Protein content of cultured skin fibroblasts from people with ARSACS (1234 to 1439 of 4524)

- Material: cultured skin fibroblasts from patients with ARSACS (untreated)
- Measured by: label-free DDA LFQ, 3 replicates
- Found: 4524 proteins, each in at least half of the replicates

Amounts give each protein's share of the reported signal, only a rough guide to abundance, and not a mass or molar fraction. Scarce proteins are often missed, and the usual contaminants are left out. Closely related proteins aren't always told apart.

- PSMF1 – Proteasome inhibitor PI31 subunit [Q92530]	0.014%
- SYAP1 – Synapse-associated protein 1 [Q96A49]	0.013%
- PPP1R18 – Phostensin [Q6NYC8]	0.013%
- UBE2A – Ubiquitin-conjugating enzyme E2 A [P49459]	0.013%
- DDX19A – ATP-dependent RNA helicase DDX19A [Q9NUU7]	0.013%
- PDLIM2 – PDZ and LIM domain protein 2 [Q96JY6]	0.013%
- STT3B – Dolichyl-diphosphooligosaccharide--protein glycosyltransferase subunit STT3B [Q8TCJ2]	0.013%
- TIMELESS – Protein timeless homolog [Q9UNS1]	0.013%
- SLC3A2 – Amino acid transporter heavy chain SLC3A2 [P08195]	0.013%
- STAT3 – Signal transducer and activator of transcription 3 [P40763]	0.013%
- ATP5MG – ATP synthase F(0) complex subunit g, mitochondrial [O75964]	0.013%
- GART – Trifunctional purine biosynthetic protein adenosine-3 [P22102]	0.013%
- BZW2 – eIF5-mimic protein 1 [Q9Y6E2]	0.013%
- BCLAF1 – Bcl-2-associated transcription factor 1 [Q9NYF8]	0.013%
- EGFR – Epidermal growth factor receptor [P00533]	0.013%
- DUSP3 – Dual specificity protein phosphatase 3 [P51452]	0.013%
- ITGB5 – Integrin beta-5 [P18084]	0.013%
- RASA1 – Ras GTPase-activating protein 1 [P20936]	0.013%
- EPB41L2 – Band 4.1-like protein 2 [O43491]	0.013%
- SEC62 – Translocation protein SEC62 [Q99442]	0.013%
- PUF60 – Poly(U)-binding-splicing factor PUF60 [Q9UHX1]	0.013%
- DNAJC13 – DnaJ homolog subfamily C member 13 [O75165]	0.013%
- PLBD2 – Putative phospholipase B-like 2 [Q8NHP8]	0.013%
- SNX12 – Sorting nexin-12 [Q9UMY4]	0.013%
- SPTLC1 – Serine palmitoyltransferase 1 [O15269]	0.013%
- COPZ2 – Coatomer subunit zeta-2 [Q9P299]	0.013%
- EXOC7 – Exocyst complex component 7 [Q9UPT5]	0.013%
- PRPF8 – Pre-mRNA-processing-splicing factor 8 [Q6P2Q9]	0.013%
- MYLK – Myosin light chain kinase, smooth muscle [Q15746]	0.013%
- ACP1 – Low molecular weight phosphotyrosine protein phosphatase [P24666]	0.013%
- SRPRB – Signal recognition particle receptor subunit beta [Q9Y5M8]	0.013%
- UBE2Z – Ubiquitin-conjugating enzyme E2 Z [Q9H832]	0.013%
- CNTRL – Centriolin [Q7Z7A1]	0.013%
- NSDHL – Sterol-4-alpha-carboxylate 3-dehydrogenase, decarboxylating [Q15738]	0.013%
- AK5 – Adenylate kinase isoenzyme 5 [Q9Y6K8]	0.013%
- GMPPA – Mannose-1-phosphate guanylyltransferase regulatory subunit alpha [Q96IJ6]	0.013%
- DAZAP1 – DAZ-associated protein 1 [Q96EP5]	0.013%
- SH3GLB1 – Endophilin-B1 [Q9Y371]	0.013%
- LARS1 – Leucine--tRNA ligase, cytoplasmic [Q9P2J5]	0.013%
- AP3S1 – AP-3 complex subunit sigma-1 [Q92572]	0.013%
- MEAK7 – MTOR-associated protein MEAK7 [Q6P9B6]	0.013%
- NDUFS1 – NADH-ubiquinone oxidoreductase 75 kDa subunit, mitochondrial [P28331]	0.013%
- ACBD3 – Golgi resident protein GCP60 [Q9H3P7]	0.013%
- UBA6 – Ubiquitin-like modifier-activating enzyme 6 [A0AVT1]	0.013%
- SNRPF – Small nuclear ribonucleoprotein F [P62306]	0.013%
- ACTR1B – Beta-centractin [P42025]	0.013%
- GOLGA4 – Golgin subfamily A member 4 [Q13439]	0.013%
- GSK3B – Glycogen synthase kinase-3 beta [P49841]	0.013%
- AP3M1 – AP-3 complex subunit mu-1 [Q9Y2T2]	0.013%
- SMARCC2 – SWI/SNF complex subunit SMARCC2 [Q8TAQ2]	0.013%
- DERL1 – Derlin-1 [Q9BUN8]	0.013%
- UBQLN2 – Ubiquilin-2 [Q9UHD9]	0.013%
- MAP2K2 – Dual specificity mitogen-activated protein kinase kinase 2 [P36507]	0.013%
- PRCP – Lysosomal Pro-X carboxypeptidase [P42785]	0.013%
- API5 – Apoptosis inhibitor 5 [Q9BZZ5]	0.013%
- UCHL3 – Ubiquitin carboxyl-terminal hydrolase isozyme L3 [P15374]	0.013%
- H1-0 – Histone H1.0 [P07305]	0.013%
- PPP5C – Serine/threonine-protein phosphatase 5 [P53041]	0.013%
- CDH2 – Cadherin-2 [P19022]	0.013%
- NECAP2 – Adaptin ear-binding coat-associated protein 2 [Q9NVZ3]	0.013%
- ATP6V0D1 – V-type proton ATPase subunit d 1 [P61421]	0.013%
- PSMD9 – 26S proteasome non-ATPase regulatory subunit 9 [O00233]	0.012%
- IDI1 – Isopentenyl-diphosphate Delta-isomerase 1 [Q13907]	0.012%
- DDB1 – DNA damage-binding protein 1 [Q16531]	0.012%
- HSD17B10 – 3-hydroxyacyl-CoA dehydrogenase type-2 [Q99714]	0.012%
- IL18R1 – Interleukin-18 receptor 1 [Q13478]	0.012%, detected in 2 of 3
- EIF4G2 – Eukaryotic translation initiation factor 4 gamma 2 [P78344]	0.012%
- DHX15 – ATP-dependent RNA helicase DHX15 [O43143]	0.012%
- CDK1 – Cyclin-dependent kinase 1 [P06493]	0.012%
- ATG3 – Ubiquitin-like-conjugating enzyme ATG3 [Q9NT62]	0.012%
- ACTL6A – Actin-like protein 6A [O96019]	0.012%
- MAPK3 – Mitogen-activated protein kinase 3 [P27361]	0.012%
- GSS – Glutathione synthetase [P48637]	0.012%
- PFKM – ATP-dependent 6-phosphofructokinase, muscle type [P08237]	0.012%
- CSNK2B – Casein kinase II subunit beta [P67870]	0.012%
- PLEKHF2 – Pleckstrin homology domain-containing family F member 2 [Q9H8W4]	0.012%, detected in 2 of 3
- BLVRA – Biliverdin reductase A [P53004]	0.012%
- MAGED2 – Melanoma-associated antigen D2 [Q9UNF1]	0.012%
- HADH – Hydroxyacyl-coenzyme A dehydrogenase, mitochondrial [Q16836]	0.012%
- MARS1 – Methionine--tRNA ligase, cytoplasmic [P56192]	0.012%
- FAM50A – Protein FAM50A [Q14320]	0.012%
- SERPINB1 – Leukocyte elastase inhibitor [P30740]	0.012%
- SF3B3 – Splicing factor 3B subunit 3 [Q15393]	0.012%
- ALAD – Delta-aminolevulinic acid dehydratase [P13716]	0.012%
- CRTAP – Cartilage-associated protein [O75718]	0.012%
- RALY – RNA-binding protein Raly [Q9UKM9]	0.012%
- AP2A2 – AP-2 complex subunit alpha-2 [O94973]	0.012%
- PARP4 – Protein mono-ADP-ribosyltransferase PARP4 [Q9UKK3]	0.012%
- SAMM50 – Sorting and assembly machinery component 50 homolog [Q9Y512]	0.012%
- VPS18 – Vacuolar protein sorting-associated protein 18 homolog [Q9P253]	0.012%
- CCDC50 – Coiled-coil domain-containing protein 50 [Q8IVM0]	0.012%
- OAS2 – 2'-5'-oligoadenylate synthase 2 [P29728]	0.012%
- TP53I3 – Quinone oxidoreductase PIG3 [Q53FA7]	0.012%
- UBXN1 – UBX domain-containing protein 1 [Q04323]	0.012%
- NAA10 – N-alpha-acetyltransferase 10 [P41227]	0.012%
- NRDC – Nardilysin [O43847]	0.012%
- IDH3A – Isocitrate dehydrogenase [NAD] subunit alpha, mitochondrial [P50213]	0.012%
- GOLGB1 – Golgin subfamily B member 1 [Q14789]	0.012%
- NSUN2 – RNA cytosine C(5)-methyltransferase NSUN2 [Q08J23]	0.012%
- HERC4 – Probable E3 ubiquitin-protein ligase HERC4 [Q5GLZ8]	0.012%
- DNAJA2 – DnaJ homolog subfamily A member 2 [O60884]	0.012%
- UBE2M – NEDD8-conjugating enzyme Ubc12 [P61081]	0.012%
- SCAMP3 – Secretory carrier-associated membrane protein 3 [O14828]	0.012%
- PTRHD1 – Putative peptidyl-tRNA hydrolase PTRHD1 [Q6GMV3]	0.012%
- RPA3 – Replication protein A 14 kDa subunit [P35244]	0.012%
- PSMB8 – Proteasome subunit beta type-8 [P28062]	0.012%
- EIF2AK2 – Interferon-induced, double-stranded RNA-activated protein kinase [P19525]	0.012%
- TOMM70 – Mitochondrial import receptor subunit TOM70 [O94826]	0.012%
- HLA-C – HLA class I histocompatibility antigen, C alpha chain [P10321]	0.012%
- CAT – Catalase [P04040]	0.012%
- SNX9 – Sorting nexin-9 [Q9Y5X1]	0.012%
- ARL3 – ADP-ribosylation factor-like protein 3 [P36405]	0.012%
- PPIL1 – Peptidyl-prolyl cis-trans isomerase-like 1 [Q9Y3C6]	0.012%
- PPFIBP1 – Liprin-beta-1 [Q86W92]	0.012%
- CRKL – Crk-like protein [P46109]	0.012%
- ENSA – Alpha-endosulfine [O43768]	0.012%
- ATL2 – Atlastin-2 [Q8NHH9]	0.012%
- GRB2 – Growth factor receptor-bound protein 2 [P62993]	0.012%
- PGM1 – Phosphoglucomutase-1 [P36871]	0.012%
- RAB32 – Ras-related protein Rab-32 [Q13637]	0.012%
- ATP6V1F – V-type proton ATPase subunit F [Q16864]	0.012%
- IST1 – IST1 homolog [P53990]	0.012%
- ERLIN2 – Erlin-2 [O94905]	0.012%
- ANKFY1 – Rabankyrin-5 [Q9P2R3]	0.012%
- PARP14 – Protein mono-ADP-ribosyltransferase PARP14 [Q460N5]	0.012%
- SF3A1 – Splicing factor 3A subunit 1 [Q15459]	0.012%
- IARS2 – Isoleucine--tRNA ligase, mitochondrial [Q9NSE4]	0.012%
- TRMT112 – Multifunctional methyltransferase subunit TRM112-like protein [Q9UI30]	0.012%
- CBX1 – Chromobox protein homolog 1 [P83916]	0.012%
- LIMS1/LIMS3 – LIM and senescent cell antigen-like-containing domain protein 1 [P48059]	0.012%
- SOAT1 – Sterol O-acyltransferase 1 [P35610]	0.012%
- RAB35 – Ras-related protein Rab-35 [Q15286]	0.012%
- TRAM1 – Translocating chain-associated membrane protein 1 [Q15629]	0.012%
- RBM14 – RNA-binding protein 14 [Q96PK6]	0.012%
- RNPS1 – RNA-binding protein with serine-rich domain 1 [Q15287]	0.012%
- NPC2 – NPC intracellular cholesterol transporter 2 [P61916]	0.012%
- SNRPC – U1 small nuclear ribonucleoprotein C [P09234]	0.012%
- ECE1 – Endothelin-converting enzyme 1 [P42892]	0.012%
- DNM1L – Dynamin-1-like protein [O00429]	0.012%
- TMEM214 – Transmembrane protein 214 [Q6NUQ4]	0.012%
- MVK – Mevalonate kinase [Q03426]	0.012%, detected in 2 of 3
- PRKAA1 – 5'-AMP-activated protein kinase catalytic subunit alpha-1 [Q13131]	0.012%
- PSMD10 – 26S proteasome non-ATPase regulatory subunit 10 [O75832]	0.012%
- SDCBP – Syntenin-1 [O00560]	0.012%
- APEH – Acylamino-acid-releasing enzyme [P13798]	0.012%
- PFDN1 – Prefoldin subunit 1 [O60925]	0.012%
- CCDC47 – PAT complex subunit CCDC47 [Q96A33]	0.012%
- PITPNB – Phosphatidylinositol transfer protein beta isoform [P48739]	0.012%
- BCAS2 – Pre-mRNA-splicing factor SPF27 [O75934]	0.012%
- HGS – Hepatocyte growth factor-regulated tyrosine kinase substrate [O14964]	0.011%
- YTHDF2 – YTH domain-containing family protein 2 [Q9Y5A9]	0.011%
- PTPA – Serine/threonine-protein phosphatase 2A activator [Q15257]	0.011%
- ALDH1A3 – Retinaldehyde dehydrogenase 3 [P47895]	0.011%
- CCNK – Cyclin-K [O75909]	0.011%
- SF3B2 – Splicing factor 3B subunit 2 [Q13435]	0.011%
- SRRM2 – Serine/arginine repetitive matrix protein 2 [Q9UQ35]	0.011%
- NCKAP1 – Nck-associated protein 1 [Q9Y2A7]	0.011%
- LYPLA2 – Acyl-protein thioesterase 2 [O95372]	0.011%
- PNPO – Pyridoxine-5'-phosphate oxidase [Q9NVS9]	0.011%
- GRPEL1 – GrpE protein homolog 1, mitochondrial [Q9HAV7]	0.011%
- EPN1 – Epsin-1 [Q9Y6I3]	0.011%
- COLGALT1 – Procollagen galactosyltransferase 1 [Q8NBJ5]	0.011%
- IDH3B – Isocitrate dehydrogenase [NAD] subunit beta, mitochondrial [O43837]	0.011%
- PEF1 – Peflin [Q9UBV8]	0.011%
- NUDT5 – ADP-sugar pyrophosphatase [Q9UKK9]	0.011%
- ACOT9 – Acyl-coenzyme A thioesterase 9, mitochondrial [Q9Y305]	0.011%
- CNP – 2',3'-cyclic-nucleotide 3'-phosphodiesterase [P09543]	0.011%
- STOML2 – Stomatin-like protein 2, mitochondrial [Q9UJZ1]	0.011%
- LRRFIP1 – Leucine-rich repeat flightless-interacting protein 1 [Q32MZ4]	0.011%
- COPS7A – COP9 signalosome complex subunit 7a [Q9UBW8]	0.011%
- JPT2 – Jupiter microtubule associated homolog 2 [Q9H910]	0.011%
- AK3 – GTP:AMP phosphotransferase AK3, mitochondrial [Q9UIJ7]	0.011%
- PSPC1 – Paraspeckle component 1 [Q8WXF1]	0.011%
- MOGS – Mannosyl-oligosaccharide glucosidase [Q13724]	0.011%
- FKBP11 – Peptidyl-prolyl cis-trans isomerase FKBP11 [Q9NYL4]	0.011%
- NHERF2 – Na(+)/H(+) exchange regulatory cofactor NHE-RF2 [Q15599]	0.011%
- SCAMP1 – Secretory carrier-associated membrane protein 1 [O15126]	0.011%
- SAE1 – SUMO-activating enzyme subunit 1 [Q9UBE0]	0.011%
- OSBP – Oxysterol-binding protein 1 [P22059]	0.011%
- GMFB – Glia maturation factor beta [P60983]	0.011%
- SUPT16H – FACT complex subunit SPT16 [Q9Y5B9]	0.011%
- PAPSS1 – Bifunctional 3'-phosphoadenosine 5'-phosphosulfate synthase 1 [O43252]	0.011%
- GAA – Lysosomal alpha-glucosidase [P10253]	0.011%
- EFTUD2 – 116 kDa U5 small nuclear ribonucleoprotein component [Q15029]	0.011%
- DPM1 – Dolichol-phosphate mannosyltransferase subunit 1 [O60762]	0.011%
- DEK – Protein DEK [P35659]	0.011%
- ALDH18A1 – Delta-1-pyrroline-5-carboxylate synthase [P54886]	0.011%
- RPL37A – Large ribosomal subunit protein eL43 [P61513]	0.011%
- CD109 – CD109 antigen [Q6YHK3]	0.011%
- GOLGA3 – Golgin subfamily A member 3 [Q08378]	0.011%
- ARHGAP17 – Rho GTPase-activating protein 17 [Q68EM7]	0.011%
- KANK2 – KN motif and ankyrin repeat domain-containing protein 2 [Q63ZY3]	0.011%
- ARPP19 – cAMP-regulated phosphoprotein 19 [P56211]	0.011%
- THRAP3 – Thyroid hormone receptor-associated protein 3 [Q9Y2W1]	0.011%
- UBA2 – SUMO-activating enzyme subunit 2 [Q9UBT2]	0.011%
- TIAL1 – Nucleolysin TIAR [Q01085]	0.011%
- CKB – Creatine kinase B-type [P12277]	0.011%
- HDAC1 – Histone deacetylase 1 [Q13547]	0.011%
- DNAJC3 – DnaJ homolog subfamily C member 3 [Q13217]	0.011%
- APPL2 – DCC-interacting protein 13-beta [Q8NEU8]	0.011%
- GNA11 – Guanine nucleotide-binding protein subunit alpha-11 [P29992]	0.011%
- CLINT1 – Clathrin interactor 1 [Q14677]	0.011%
- DCTN3 – Dynactin subunit 3 [O75935]	0.011%
- AHCYL1 – S-adenosylhomocysteine hydrolase-like protein 1 [O43865]	0.011%
- LRRFIP2 – Leucine-rich repeat flightless-interacting protein 2 [Q9Y608]	0.011%
- TNKS1BP1 – 182 kDa tankyrase-1-binding protein [Q9C0C2]	0.011%